**Proteins from Arabidopsis thaliana shoot extract captured by InsP7-analog beads and released with InsP6, compared with control beads**

Inositol pyrophosphates (PP-InsPs) such as InsP7 regulate phosphate signalling in plants and serve as cofactors for some hormone receptors. Shoot extracts from 3-week-old Arabidopsis seedlings were incubated with beads bearing the non-hydrolysable InsP7 analog 5PCP-InsP5 or with control beads. Proteins competed off with excess InsP6 were compared between the two bead types.

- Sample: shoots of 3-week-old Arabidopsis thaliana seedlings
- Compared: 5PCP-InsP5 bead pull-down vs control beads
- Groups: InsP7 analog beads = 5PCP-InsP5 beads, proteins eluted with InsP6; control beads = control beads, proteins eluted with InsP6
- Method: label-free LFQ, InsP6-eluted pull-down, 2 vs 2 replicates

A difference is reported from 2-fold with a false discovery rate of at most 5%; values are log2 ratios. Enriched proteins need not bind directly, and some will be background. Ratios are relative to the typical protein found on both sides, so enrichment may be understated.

Of 376 proteins tested, 65 were enriched.

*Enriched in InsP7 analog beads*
gene name	name	log2 fold change	consistent replicates	q
ANN4	Annexin D4	+4.7	2/2	3e-06
CSP41B	Chloroplast stem-loop binding protein of 41 kDa b, chloroplastic	+3.6	2/2	3e-06
At1g62020	Coatomer subunit alpha-1	+2.5	2/2	0.001
PSBP1	Oxygen-evolving enhancer protein 2-1, chloroplastic	+2.1	2/2	0.03
At3g55800	Sedoheptulose-1,7-bisphosphatase, chloroplastic	+2.0	2/2	0.006
At3g15980	Coatomer subunit beta'-3	+1.3	2/2	0.02
PGK1	Phosphoglycerate kinase 1, chloroplastic	+1.3	2/2	0.01
atpA	ATP synthase subunit alpha, chloroplastic	+1.2	2/2	0.006
At2g21390	Coatomer subunit alpha-2	+1.2	2/2	0.006
PATL1	Patellin-1	+1.1	2/2	0.05

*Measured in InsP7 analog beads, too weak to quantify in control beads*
gene or accession	protein name	replicates detected
NAA15	N-terminal acetyltransferase A complex auxiliary subunit NAA15	2/2
CFIS2	Pre-mRNA cleavage factor Im 25 kDa subunit 2	2/2
GRH1	GRR1-like protein 1	2/2
AT5G45500.2	RNI-like superfamily protein	2/2
ANN2	Annexin D2	2/2
WRKY4	Probable WRKY transcription factor 4	2/2
AT3G62010	unknown protein	2/2
AT4G39150	DNAJ heat shock N-terminal domain-containing protein	2/2
At3g06610	DNA-binding enhancer protein-related	2/2
At3g03570	Protein of unknown function (DUF3550/UPF0682)	2/2
NAA10	N-terminal acetyltransferase A complex catalytic subunit NAA10	2/2
SKP1A	SKP1-like protein 1A	2/2
PUMPKIN	Uridylate kinase PUMPKIN, chloroplastic	2/2
WRKY3	Probable WRKY transcription factor 3	2/2
NUDT21	Nudix hydrolase 21, chloroplastic	2/2
At1g13190	RNA-binding (RRM/RBD/RNP motifs) family protein	2/2
IPK	Isopentenyl phosphate kinase	2/2
At5g65950	FUNCTIONS IN: molecular_function unknown	2/2
WRKY20	Probable WRKY transcription factor 20	2/2
CFIS1	Pre-mRNA cleavage factor Im 25 kDa subunit 1	2/2
At1g12380	unknown protein	2/2
At5g41770	crooked neck protein, putative / cell cycle protein, putative	2/2
RFS6	Probable galactinol--sucrose galactosyltransferase 6	2/2
AT5G06120	ARM repeat superfamily protein	2/2
At2g38430	unknown protein	2/2
FHY3	Protein FAR-RED ELONGATED HYPOCOTYL 3	2/2
COI1	Coronatine-insensitive protein 1	2/2
CYFBP	Fructose-1,6-bisphosphatase, cytosolic	2/2
At1g09870	histidine acid phosphatase family protein	2/2
AT5G16280.1	Tetratricopeptide repeat (TPR)-like superfamily protein	2/2
AT5G55670	RNA-binding (RRM/RBD/RNP motifs) family protein	2/2
MFP2	Peroxisomal fatty acid beta-oxidation multifunctional protein MFP2	2/2
AIM1	Peroxisomal fatty acid beta-oxidation multifunctional protein AIM1	2/2
PNSL3	Photosynthetic NDH subunit of lumenal location 3, chloroplastic	2/2
SAD2	Importin beta-like SAD2	2/2
WRKY32	Probable WRKY transcription factor 32	2/2
CSN4	COP9 signalosome complex subunit 4	2/2
RRP5	rRNA biogenesis protein RRP5	2/2
SAC1	Phosphatidylinositol-3-phosphatase SAC1	2/2
AT2G47960.1	unknown protein	2/2
PRT6	E3 ubiquitin-protein ligase PRT6	2/2
LEC/At3g16530	Lectin-like protein LEC	2/2
At3g05070	At3g05070	2/2
At5g03610	GDSL esterase/lipase At5g03610	2/2
GGPPS1	Heterodimeric geranylgeranyl pyrophosphate synthase large subunit 1, chloroplastic	2/2
CSI1	Protein CELLULOSE SYNTHASE INTERACTIVE 1	2/2
PME3	Pectinesterase/pectinesterase inhibitor 3	2/2
AT3G11470.1	4-phosphopantetheinyl transferase superfamily	2/2
At4g40050	Protein of unknown function (DUF3550/UPF0682)	2/2
VAC14	Protein VAC14 homolog	2/2
WRKY33	Probable WRKY transcription factor 33	2/2
SKP1B	SKP1-like protein 1B	2/2
GAPCP2/GAPCP1	Glyceraldehyde-3-phosphate dehydrogenase GAPCP2, chloroplastic	2/2
AT2G11000	MAK10 homologue	2/2
AFB3	Protein AUXIN SIGNALING F-BOX 3	2/2

Among proteins detected only with the analog beads are the jasmonate receptor COI1, the auxin receptor F-box protein AFB3, the related F-box protein GRR1-like protein 1, and their partner SKP1A; COI1- and TIR1-type receptors are known to bind inositol polyphosphates. Both subunits of the N-terminal acetyltransferase A complex (NAA10 and NAA15) and coatomer subunits are also enriched. Abundant chloroplast proteins such as PSBP1 and sedoheptulose-1,7-bisphosphatase likely reflect the high background of photosynthetic proteins in shoot extracts rather than specific binding.